## Rattus norvegicus Plcb3 – 1-phosphatidylinositol 4,5-bisphosphate phosphodiesterase beta-3

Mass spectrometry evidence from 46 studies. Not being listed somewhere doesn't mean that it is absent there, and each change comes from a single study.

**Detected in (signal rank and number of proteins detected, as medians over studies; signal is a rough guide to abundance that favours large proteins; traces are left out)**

NR8383 macrophages	#690 of 1300 (1 study)
lung	#1400 of 5100 (3 studies, 1300 to 1400)
astrocytes	#1200 of 3700 (1 study)
NR8383 cells	#1300 of 3700 (2 studies, 630 to 1900)
cerebellar white matter	#1700 of 4900 (1 study)
C6 cells	#930 of 1300 (1 study)
oligodendrocyte precursor cells	#1600 of 3400 (1 study)
cultured neuronal cells	#2200 of 6300 (1 study)
bone marrow mesenchymal stromal cells	#2400 of 7300 (1 study)
urine	#1200 of 1900 (1 study)
trigeminal ganglion	#2000 of 4800 (1 study)
prostate	#1800 of 3900 (1 study)
PC12 cells	#1700 of 3600 (3 studies, 740 to 1800)
cardiac fibroblasts	#1700 of 2800 (1 study)
kidney	#2700 of 7300 (3 studies, 2400 to 3900)
cerebellum molecular layer	#2400 of 5100 (1 study)
INS-1E cells	#3400 of 10000 (1 study)
heart	#2300 of 4400 (6 studies, 1100 to 3200)
glomerulus	#2800 of 6200 (1 study)
spinal cord	#2700 of 5500 (4 studies, 1900 to 3600)
heart primordium	#3000 of 7200 (1 study)
submandibular gland	#2500 of 4700 (1 study)
hippocampus	#3400 of 8000 (3 studies, 3400 to 4300)
left ventricle	#3000 of 5400 (1 study)
right ventricle	#3000 of 5300 (1 study)
liver	#2700 of 4400 (4 studies, 1400 to 2700)
primitive heart tube	#3400 of 7100 (1 study)
testis	#3100 of 5600 (1 study)
kidney tubules	#3200 of 5900 (1 study)
cardiomyocytes	#2800 of 4200 (2 studies, 1900 to 3700)
R28 cells	#2800 of 4200 (1 study)
right atrium	#3300 of 5700 (1 study)
left atrium	#3300 of 5600 (1 study)
neurointermediate lobe of pituitary	#4600 of 7400 (2 studies, 4400 to 4800)

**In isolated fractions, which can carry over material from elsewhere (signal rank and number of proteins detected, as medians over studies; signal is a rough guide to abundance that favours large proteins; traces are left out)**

NCI-H358 cells in decellularized lung scaffold, extracellular matrix extract (Homo sapiens with Rattus norvegicus)	#460 of 3000 (1 study)
cultured neuronal cells, culture medium	#830 of 2900 (1 study)
INS-1E cells, cytoplasm	#1900 of 6800 (1 study)

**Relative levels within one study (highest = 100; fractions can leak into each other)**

lung 100, kidney 48, testis 32
fractions of INS-1E cells: cytoplasm 100, whole 45, membranes 13, nucleus 4

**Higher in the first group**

neonatal rat ventricular myocytes in culture; Tbx18 transduction vs GFP transduction: 1.5× (n=5)

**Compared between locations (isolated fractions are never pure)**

Rattus norvegicus INS-1E cells; cytoplasm vs total lysate: 1.6× higher (n=3)
Rattus norvegicus INS-1E cells; membrane fraction vs total lysate: 4× lower (n=3)
Rattus norvegicus INS-1E cells; nucleus vs total lysate: 12× lower (n=3)
Rattus norvegicus; kidney vs lung: 2.9× lower (n=8, technical repeats)
Rattus norvegicus; lung vs kidney: 1.9× higher (n=4)

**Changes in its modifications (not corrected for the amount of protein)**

S1105 phosphorylation (Q99JE6): differentiated rat L6 myotubes; DNP vs untreated: 1.8× higher (n=4)
S1105 phosphorylation (Q99JE6): differentiated rat L6 myotubes; hyperosmotic stress vs untreated: 3.7× higher (n=3)
S535 phosphorylation (Q99JE6): differentiated rat L6 myotubes; aripiprazole vs untreated: 2.1× higher (n=4)
S535 phosphorylation (Q99JE6): differentiated rat L6 myotubes; thapsigargin vs untreated: 2.7× higher (n=4)
S535 phosphorylation (Q99JE6): differentiated rat L6 myotubes; TPA vs untreated: 3.8× higher (n=3)
S535 phosphorylation (Q99JE6): differentiated rat L6 myotubes; hyperosmotic stress vs untreated: 4.1× higher (n=3)